# Starchy endosperm compared with bran in mature oat (Avena sativa) grain (1 to 179 of 718)

Endosperm and bran were cut from sections of mature, dry oat grains after MALDI metabolite imaging had marked out the grain compartments. The bran here spans the seed coat, aleurone and sub-aleurone. The aleurone stays alive in the mature grain and is rich in oil bodies. The starchy endosperm is packed with starch and storage proteins.

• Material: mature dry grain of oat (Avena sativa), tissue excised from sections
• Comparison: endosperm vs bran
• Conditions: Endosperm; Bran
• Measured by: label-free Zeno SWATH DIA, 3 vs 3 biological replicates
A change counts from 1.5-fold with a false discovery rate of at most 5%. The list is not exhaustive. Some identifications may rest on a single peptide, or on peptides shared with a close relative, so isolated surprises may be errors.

Of 2383 proteins compared, 268 were higher and 450 lower in “Endosperm” than in “Bran”.

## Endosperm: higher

| Gene | Protein | Matched species | Fold | q |
| --- | --- | --- | --- | --- |
| OsI_04666 | Stearoyl-[acyl-carrier-protein] 9-desaturase 1, chloroplastic | Oryza sativa | 7.6× | 0.004 |
| At3g27220 | Kelch repeat-containing protein At3g27220 | Arabidopsis thaliana | 5.7× | 0.004 |
| NTMC2T6.1 | C2 domain-containing protein At1g53590 | Arabidopsis thaliana | 4.9× | 0.02 |
| APX1 | L-ascorbate peroxidase 1, cytosolic | Oryza sativa | 4.7× | 0.005 |
| TAR2 | Tryptophan aminotransferase-related protein 2 | Oryza sativa | 4.6× | 0.01 |
| GPP1 | (DL)-glycerol-3-phosphatase 1, mitochondrial | Arabidopsis thaliana | 4.6× | 0.0009 |
| R40G2 | Ricin B-like lectin R40G2 | Oryza sativa | 4.5× | 4e-05 |
| CYP71BE54 | Desmethyl-deoxy-podophyllotoxin synthase | Sinopodophyllum hexandrum | 4.2× | 0.0006 |
| PP2C50 | Protein phosphatase 2C 50 | Oryza sativa | 4× | 0.002 |
| OsI_26380 | Probable histone H2A.1 | Oryza sativa | 3.9× | 0.04 |
| PFP-BETA1 | Pyrophosphate--fructose 6-phosphate 1-phosphotransferase subunit beta 1 | Arabidopsis thaliana | 3.8× | 0.0001 |
| BT1 | Adenine nucleotide transporter BT1, chloroplastic/amyloplastic/mitochondrial | Zea mays | 3.8× | 0.002 |
| DWF5 | 7-dehydrocholesterol reductase | Arabidopsis thaliana | 3.7× | 0.007 |
| PHI-1 | Protein PHOSPHATE-INDUCED 1 | Nicotiana tabacum | 3.6× | 0.009 |
| CYP51 | Obtusifoliol 14-alpha demethylase | Sorghum bicolor | 3.6× | 0.001 |
| NHL13 | NDR1/HIN1-like protein 13 | Arabidopsis thaliana | 3.6× | 0.02 |
| TUBA1 | Tubulin alpha-1 chain | Pisum sativum | 3.6× | 0.0003 |
| MFT1 | Protein MOTHER of FT and TFL1 homolog 1 | Oryza sativa | 3.6× | 0.0002 |
| DGK3/DGK7 | Diacylglycerol kinase 3 | Arabidopsis thaliana | 3.5× | 0.005 |
| BSK3 | Probable serine/threonine-protein kinase BSK3 | Oryza sativa | 3.5× | 0.03 |
| PFP-ALPHA | Pyrophosphate--fructose 6-phosphate 1-phosphotransferase subunit alpha | Ricinus communis | 3.4× | 0.0002 |
| Os03g0347800 | CRS2-like protein, chloroplastic | Oryza sativa | 3.4× | 0.04 |
| HSP21 | Small heat shock protein, chloroplastic | Pisum sativum | 3.3× | 0.0003 |
| AHP1 | Histidine-containing phosphotransfer protein 1 | Oryza sativa | 3.3× | 0.002 |
| At1g01540 | Probable serine/threonine-protein kinase At1g01540 | Arabidopsis thaliana | 3.3× | 0.004 |
| SUS4 | Sucrose synthase 4 | Oryza sativa | 3.3× | 0.0006 |
| AVESA.00001b.r3.5Cg0000080 | uncharacterized |  | 3.2× | 0.05 |
| Os01g0681900 | Glutamate synthase 1 [NADH], chloroplastic | Oryza sativa | 3.2× | 0.006 |
| GLGS | Glucose-1-phosphate adenylyltransferase small subunit, chloroplastic/amyloplastic | Hordeum vulgare | 3.2× | 0.0002 |
| AVESA.00001b.r3.2Dg0003251 | uncharacterized |  | 3.1× | 0.01 |
| AVESA.00001b.r3.4Ag0000128 | uncharacterized |  | 3.1× | 0.0004 |
| UEV1C | Ubiquitin-conjugating enzyme E2 variant 1C | Arabidopsis thaliana | 3.1× | 0.0003 |
| DHBK | Putative 3,4-dihydroxy-2-butanone kinase | Solanum lycopersicum | 3.1× | 0.0003 |
| AVESA.00001b.r3.6Cg0002221 | uncharacterized |  | 3× | 0.008 |
| AGP-L | Glucose-1-phosphate adenylyltransferase large subunit, chloroplastic/amyloplastic | Triticum aestivum | 3× | 0.0001 |
| GLGL1 | Glucose-1-phosphate adenylyltransferase large subunit 1, chloroplastic/amyloplastic | Hordeum vulgare | 3× | 0.002 |
| ADF3 | Actin-depolymerizing factor 3 | Zea mays | 3× | 0.0002 |
| At3g04780 | PITH domain-containing protein At3g04780 | Arabidopsis thaliana | 2.9× | 0.004 |
| PP2A2 | Serine/threonine-protein phosphatase PP2A-2 catalytic subunit | Oryza sativa | 2.9× | 0.02 |
| AOP1 | Probable 2-oxoglutarate-dependent dioxygenase AOP1 | Arabidopsis thaliana | 2.9× | 0.006 |
| SBE1 | 1,4-alpha-glucan-branching enzyme 2, chloroplastic/amyloplastic | Zea mays | 2.8× | 0.0003 |
| FBA1 | Fructose-bisphosphate aldolase 1, cytoplasmic | Oryza sativa | 2.8× | 0.0001 |
| ARD2 | Acireductone dioxygenase 2 | Oryza sativa | 2.8× | 0.0006 |
| ACL1.2 | Acyl carrier protein 2, chloroplastic | Hordeum vulgare | 2.8× | 0.0005 |
| OPR12 | Putative 12-oxophytodienoate reductase 12 | Oryza sativa | 2.8× | 0.0004 |
| ACBP1 | Acyl-CoA-binding domain-containing protein 1 | Oryza sativa | 2.8× | 0.0005 |
| PUX2 | Plant UBX domain-containing protein 2 | Arabidopsis thaliana | 2.7× | 0.01 |
| AHP2 | Histidine-containing phosphotransfer protein 2 | Oryza sativa | 2.7× | 0.007 |
| PCO1 | Plant cysteine oxidase 1 | Arabidopsis thaliana | 2.7× | 0.006 |
| Os11g0303600 | Flavonoid O-methyltransferase-like protein Os11g0303600 | Oryza sativa | 2.6× | 0.0006 |
| At4g02820 | Pentatricopeptide repeat-containing protein At4g02820, mitochondrial | Arabidopsis thaliana | 2.6× | 0.02 |
| CYP | Peptidyl-prolyl cis-trans isomerase | Solanum lycopersicum | 2.6× | 0.0003 |
| SBT3.17 | Subtilisin-like protease SBT3.17 | Arabidopsis thaliana | 2.5× | 0.001 |
| AVESA.00001b.r3.2Ag0001226 | uncharacterized |  | 2.5× | 0.0009 |
| OsI_37456 | Pyruvate kinase 2, cytosolic | Oryza sativa | 2.5× | 0.001 |
| FPS | Farnesyl pyrophosphate synthase | Zea mays | 2.5× | 0.0008 |
| FABZ | 3-hydroxyacyl-[acyl-carrier-protein] dehydratase FabZ {ECO:0000255 |  | 2.5× | 0.0006 |
| Os03g0802700 | DEAD-box ATP-dependent RNA helicase 27 | Oryza sativa | 2.5× | 0.01 |
| SBE1 | 1,4-alpha-glucan-branching enzyme, chloroplastic/amyloplastic | Oryza sativa | 2.5× | 0.0008 |
| APX2 | L-ascorbate peroxidase 2, cytosolic | Oryza sativa | 2.5× | 0.0002 |

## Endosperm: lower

| Symbol | Protein | Matched species | Fold | q |
| --- | --- | --- | --- | --- |
| OXO1 | Oxalate oxidase 1 | Hordeum vulgare | 130× | 0.0004 |
| Os02g0637000 | Putative ripening-related protein 2 | Oryza sativa | 64× | 2e-05 |
| OXO2 | Oxalate oxidase 2 | Hordeum vulgare | 46× | 4e-05 |
| TPP8 | Probable trehalose-phosphate phosphatase 8 | Oryza sativa | 40× | 0.0001 |
| At2g18540 | Vicilin-like seed storage protein At2g18540 | Arabidopsis thaliana | 36× | 0.0004 |
| PPO | Polyphenol oxidase, chloroplastic | Malus domestica | 34× | 0.0005 |
| Os03g0663800 | 63 kDa globulin-like protein | Oryza sativa | 34× | 0.0009 |
| PR4B | Wheatwin-2 | Triticum aestivum | 33× | 1e-05 |
| CHI1 | 26 kDa endochitinase 1 | Hordeum vulgare | 33× | 1e-05 |
| AMO | Primary amine oxidase |  | 32× | 0.0001 |
| OLE | Oleosin | Lilium longiflorum | 30× | 0.001 |
| GRXS4 | Monothiol glutaredoxin-S4, mitochondrial | Oryza sativa | 28× | 0.0005 |
| TIP3-1 | Probable aquaporin TIP3-1 | Oryza sativa | 28× | 0.0002 |
| RASTL-2/RASTL-3 | Thaumatin-like pathogenesis-related protein 2 | Avena sativa | 27× | 0.0003 |
| STO-A | 11-beta-hydroxysteroid dehydrogenase A | Arachis hypogaea | 27× | 0.002 |
| AVESA.00001b.r3.1Cg0001791 | uncharacterized |  | 25× | 0.0002 |
| OLE18 | Oleosin Zm-II | Zea mays | 25× | 0.0009 |
| OLE16 | Oleosin 16 kDa | Oryza sativa | 24× | 0.001 |
| CLP | Chitinase CLP | Oryza sativa | 23× | 1e-05 |
| OsI_13867 | Cupincin | Oryza sativa | 23× | 0.005 |
| PM19L | Membrane protein PM19L | Oryza sativa | 22× | 0.0002 |
| LTP1 | Non-specific lipid-transfer protein 1 | Hordeum vulgare | 22× | 3e-05 |
| OBL1 | Triacylglycerol lipase OBL1 | Nicotiana tabacum | 21× | 3e-05 |
| OLE16 | Oleosin Zm-I | Zea mays | 20× | 0.001 |
| MS | Malate synthase | Oryza sativa | 19× | 0.0003 |
| GLO3 | Glycolate oxidase 3 | Oryza sativa | 18× | 0.0005 |
| AAIP | Abscisic acid-inducible protein kinase | Triticum aestivum | 18× | 0.005 |
| At2g28490 | Vicilin-like seed storage protein At2g28490 | Arabidopsis thaliana | 18× | 0.0004 |
| RAB25 | Dehydrin Rab25 | Oryza sativa | 17× | 0.003 |
| Os10g0493600 | Alpha-galactosidase | Oryza sativa | 17× | 3e-05 |
| PR12 | Pathogenesis-related protein PRB1-2 | Hordeum vulgare | 16× | 3e-05 |
| AVESA.00001b.r3.6Cg0002290 | uncharacterized |  | 15× | 0.0009 |
| Sb03g046810 | Cationic peroxidase SPC4 | Sorghum bicolor | 15× | 0.001 |
| CHIT1 | Chitinase 1 | Tulipa saxatilis | 14× | 0.0001 |
| Zlp | Zeamatin | Zea mays | 14× | 4e-05 |
| AVESA.00001b.r3.6Ag0000490 | uncharacterized |  | 13× | 0.0005 |
| OEP162 | Outer envelope pore protein 16-2, chloroplastic | Arabidopsis thaliana | 13× | 0.006 |
| HSP16.9C | 16.9 kDa class I heat shock protein 3 | Oryza sativa | 13× | 0.0003 |
| OLE16 | Oleosin 16 kDa | Bromus secalinus | 12× | 0.001 |
| HSD1 | 11-beta-hydroxysteroid dehydrogenase 1A | Arabidopsis thaliana | 12× | 0.002 |
| XDH | Xanthine dehydrogenase | Oryza sativa | 12× | 0.002 |
| LTP10 | Non-specific lipid-transfer protein 10 | Arabidopsis thaliana | 12× | 0.0004 |
| AVESA.00001b.r3.5Ag0001692 | uncharacterized |  | 11× | 0.0004 |
| AVESA.00001b.r3.5Dg0000651 | uncharacterized |  | 11× | 0.01 |
| Os05g0140800 | Glucose and ribitol dehydrogenase homolog | Oryza sativa | 11× | 0.0003 |
| AVESA.00001b.r3.2Cg0002725 | uncharacterized |  | 11× | 0.002 |
| YSC84 | Protein YSC84 | Saccharomyces cerevisiae | 11× | 0.003 |
| AVESA.00001b.r3.4Dg0001496 | uncharacterized |  | 11× | 0.001 |
| AVESA.00001b.r3.4Ag0001140 | uncharacterized |  | 10× | 0.0002 |
| HSP23.6 | 23.6 kDa heat shock protein, mitochondrial | Oryza sativa | 10× | 0.002 |
| Os06g0698300 | Probable protein phosphatase 2C 59 | Oryza sativa | 10× | 0.001 |
| ECP63 | Late embryogenesis abundant protein ECP63 | Arabidopsis thaliana | 10× | 0.001 |
| HSP17.6 | 17.6 kDa class I heat shock protein | Helianthus annuus | 10× | 0.0005 |
| GMPM1 | 18 kDa seed maturation protein | Glycine max | 10× | 0.0006 |
| Os03g0255100 | Beta-galactosidase 6 | Oryza sativa | 10× | 0.002 |
| 2ODD11 | 2-oxoglutarate-dependent dioxygenase 11 | Oryza sativa | 10× | 0.001 |
| RAB28 | Late embryogenesis abundant protein 31 | Arabidopsis thaliana | 9.9× | 0.0007 |
| RAB15 | Dehydrin Rab15 | Triticum aestivum | 9.8× | 0.003 |
| SOP1 | Peroxygenase | Sesamum indicum | 9.8× | 0.0009 |
| ME1 | NADP-dependent malic enzyme | Phaseolus vulgaris | 9.7× | 0.0003 |
| HSP18.1 | 18.1 kDa class I heat shock protein | Arabidopsis thaliana | 9.6× | 0.003 |

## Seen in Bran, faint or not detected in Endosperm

| Gene name | Protein | Organism | Replicates detected |
| --- | --- | --- | --- |
| DRPE | Desiccation-related protein PCC13-62 | Craterostigma plantagineum | 3/3 |
| At3g16010 | Pentatricopeptide repeat-containing protein At3g16010 | Arabidopsis thaliana | 3/3 |
| OBL1 | Triacylglycerol lipase OBL1 | Arabidopsis thaliana | 3/3 |
| Os04g0650000 | Oryzain alpha chain | Oryza sativa | 3/3 |
| CAT2 | Catalase isozyme 2 | Hordeum vulgare | 3/3 |
| MGL | Methionine gamma-lyase | Arabidopsis thaliana | 3/3 |
| nep1 | Aspartic proteinase nepenthesin-1 | Nepenthes gracilis | 3/3 |
| AVESA.00001b.r3.6Cg0000234 | uncharacterized |  | 3/3 |
| At5g47570 | NADH dehydrogenase [ubiquinone] 1 beta subcomplex subunit 8, mitochondrial | Arabidopsis thaliana | 3/3 |
| GLN1-2/GLN1-3 | Glutamine synthetase cytosolic isozyme 1-2 | Oryza sativa | 3/3 |
| GER8 | Germin-like protein 1-3 | Oryza sativa | 3/3 |
| NHL1 | NDR1/HIN1-like protein 1 | Arabidopsis thaliana | 3/3 |
| SPE1 | Arginine decarboxylase | Avena sativa | 3/3 |
| Os12g0429200 | Beta-galactosidase 15 | Oryza sativa | 3/3 |
| AVESA.00001b.r3.2Cg0001960 | uncharacterized |  | 3/3 |
| AVESA.00001b.r3.5Ag0000457 | uncharacterized |  | 3/3 |
| BGLU31 | Beta-glucosidase 31 | Oryza sativa | 3/3 |
| At2g04570 | GDSL esterase/lipase At2g04570 | Arabidopsis thaliana | 3/3 |
| SDN3 | Small RNA degrading nuclease 3 | Arabidopsis thaliana | 3/3 |
| 14KD | 14 kDa proline-rich protein DC2.15 | Daucus carota | 3/3 |
| AVESA.00001b.r3.7Ag0000402 | uncharacterized |  | 3/3 |
| ICL | Isocitrate lyase | Oryza sativa | 3/3 |
| MPC1 | Mitochondrial pyruvate carrier 1 | Arabidopsis thaliana | 3/3 |
| GULLO2 | L-gulonolactone oxidase 2 | Arabidopsis thaliana | 3/3 |
| ECHIA | Probable enoyl-CoA hydratase 1, peroxisomal | Arabidopsis thaliana | 3/3 |
| FLA11 | Fasciclin-like arabinogalactan protein 11 | Arabidopsis thaliana | 3/3 |
| BXL7 | Probable beta-D-xylosidase 7 | Arabidopsis thaliana | 3/3 |
| FDH | 3-ketoacyl-CoA synthase 10 | Arabidopsis thaliana | 3/3 |
| HVA22 | Protein HVA22 | Hordeum vulgare | 3/3 |
| CXE12 | Probable carboxylesterase 12 | Arabidopsis thaliana | 3/3 |
| CINV1 | Cytosolic invertase 1 | Oryza sativa | 3/3 |
| nuo20.9 | NADH-ubiquinone oxidoreductase 20.9 kDa subunit | Neurospora crassa | 3/3 |
| AVESA.00001b.r3.2Cg0001327 | uncharacterized |  | 3/3 |
| At1g77220 | Protein LAZ1 homolog 1 | Arabidopsis thaliana | 3/3 |
| IFRH | Isoflavone reductase homolog | Lupinus albus | 3/3 |
| SAPK3 | Serine/threonine-protein kinase SAPK3 | Oryza sativa | 3/3 |
| UGT84A24 | Gallate 1-beta-glucosyltransferase 84A24 | Punica granatum | 3/3 |
| RPA2B | Replication protein A 32 kDa subunit B | Oryza sativa | 3/3 |
| CYTC-2 | Cytochrome c-2 | Arabidopsis thaliana | 3/3 |
| PEX11-5 | Peroxisomal membrane protein 11-5 | Oryza sativa | 3/3 |
| SCAMP3 | Secretory carrier-associated membrane protein 3 | Oryza sativa | 3/3 |
| QRT3 | Polygalacturonase QRT3 | Arabidopsis thaliana | 3/3 |
| DCR | BAHD acyltransferase DCR | Arabidopsis thaliana | 3/3 |
| AVESA.00001b.r3.4Dg0002441 | uncharacterized |  | 3/3 |
| ABCC4 | ABC transporter C family member 4 | Arabidopsis thaliana | 3/3 |
| At3g48460 | GDSL esterase/lipase At3g48460 | Arabidopsis thaliana | 3/3 |
| AVESA.00001b.r3.3Ag0000599 | uncharacterized |  | 3/3 |
| eif2b2 | Translation initiation factor eIF2B subunit beta | Dictyostelium discoideum | 3/3 |
| AVESA.00001b.r3.7Cg0002722 | uncharacterized |  | 3/3 |
| COQ3 | Ubiquinone biosynthesis O-methyltransferase, mitochondrial | Arabidopsis thaliana | 3/3 |
| APY3 | Probable apyrase 3 | Oryza sativa | 3/3 |
| AVESA.00001b.r3.4Ag0001169 | uncharacterized |  | 3/3 |
| At3g05520 | F-actin-capping protein subunit alpha | Arabidopsis thaliana | 3/3 |
| HOX4 | Homeobox-leucine zipper protein HOX4 | Oryza sativa | 3/3 |
| RRA3 | Arabinosyltransferase RRA3 | Arabidopsis thaliana | 3/3 |
| emg-1 | Ribosomal RNA small subunit methyltransferase nep-1 | Caenorhabditis elegans | 3/3 |
| CRT3 | Calreticulin-3 | Arabidopsis thaliana | 3/3 |
| BGLU12 | Beta-glucosidase 12 | Oryza sativa | 3/3 |

The endosperm side has more starch-synthesis machinery: both ADP-glucose pyrophosphorylase subunits, the BT1 adenine nucleotide transporter of amyloplasts, sucrose synthase 4 and pyrophosphate-dependent phosphofructokinase. The bran has more germin-like oxalate oxidases, oleosins, the oil-body lipase OBL1, vicilin-like globulins, dehydrin Rab25 and chitinases, which fits the oil-rich, protective aleurone. Mitochondrial proteins are on the whole lower in endosperm.